Drosophila melanogaster cin Molybdenum cofactor synthesis protein cinnamon [P39205]

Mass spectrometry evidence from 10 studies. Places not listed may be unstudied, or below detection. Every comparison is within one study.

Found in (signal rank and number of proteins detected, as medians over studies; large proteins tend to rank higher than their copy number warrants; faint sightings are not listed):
preblastoderm embryo extract	no. 600 of 2500 (1 study)
S2R+ cells	no. 890 of 4200 (1 study)
head	no. 2400 of 5300 (3 studies, 1200 to 2700)
testis	no. 2500 of 5700 (1 study)
prepupa	no. 2900 of 6900 (1 study)
larva	no. 2600 of 5100 (2 studies, 2500 to 2600)

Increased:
indirect flight muscles of adult Drosophila melanogaster; salm knockdown vs wild type: 2.5× (n=2)

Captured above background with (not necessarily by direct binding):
NeutrAvidin pull-downs of biotinylated proteins from fat body of Drosophila melanogaster larvae 6 h after wing imaginal disc ablation; Golgi Mgat2-TurboID vs lacZ without TurboID: quantified only in Golgi Mgat2-TurboID (n=3)
NeutrAvidin pull-downs of biotinylated proteins from fat body of Drosophila melanogaster larvae 6 h after wing imaginal disc ablation; cytosolic V5-TurboID vs lacZ without TurboID: quantified only in cytosolic V5-TurboID (n=3)